Arabidopsis thaliana At4g25140 (Oleosin 18.5 kDa)

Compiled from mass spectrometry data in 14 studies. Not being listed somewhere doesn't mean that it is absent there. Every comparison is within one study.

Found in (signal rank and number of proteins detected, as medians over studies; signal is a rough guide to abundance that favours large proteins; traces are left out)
- dry seed — rank 4 of 2800 (1 study)
- seed — rank 31 of 1400 (3 studies, 9 to 57)
- seedling — rank 970 of 4400 (8 studies, middle half 240 to 2400)

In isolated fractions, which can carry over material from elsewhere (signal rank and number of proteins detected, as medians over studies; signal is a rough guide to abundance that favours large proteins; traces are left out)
- seed, monosomes — rank 34 of 6300 (1 study)
- seed, polysomes — rank 49 of 5300 (1 study)

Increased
- seeds of Arabidopsis thaliana accession Cvi-0 vs seeds of Arabidopsis thaliana accession Col-0; Cvi-0 vs Col-0, imbibed seeds, monosomal fraction: 6.6-fold (n=3)
- 6-day-old Arabidopsis thaliana Col-0 seedlings; lincomycin vs untreated, in Col-0: 3.5-fold (n=3)
- 6-day-old Arabidopsis thaliana gun1-102 mutant seedlings; lincomycin vs untreated, in gun1-102 mutant: 4.4-fold (n=3)
- 8-day-old dark-grown seedlings of Arabidopsis thaliana; lon1-1 mutant vs wild type Col-0: 2.2-fold (n=3)

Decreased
- seeds of Arabidopsis thaliana Col-0; 48 h vs 26 h after imbibition: 4.2-fold (n=3)
- seeds of Arabidopsis thaliana Col-0; 72 h vs 48 h after imbibition: 26-fold (n=3)
- whole seedlings of Arabidopsis thaliana Col-0 grown 3 days in the dark; 48 h white light vs 0 h (etiolated): 9-fold (n=3)
- whole seedlings of Arabidopsis thaliana Col-0 grown 3 days in the dark; 72 h white light vs 0 h (etiolated): 38-fold (n=3)
- whole seedlings of Arabidopsis thaliana Col-0 grown 3 days in the dark; 96 h white light vs 0 h (etiolated): 31-fold (n=3)
- 3-day-old Arabidopsis thaliana seedlings; heterozygous uS10c deletion vs wild type: 3-fold (n=3)

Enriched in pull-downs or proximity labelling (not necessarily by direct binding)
- anti-HA immunoprecipitates from Arabidopsis thaliana seedlings; 3HA-FBW2 pull-down vs Col-0 control: 4.2-fold (n=4)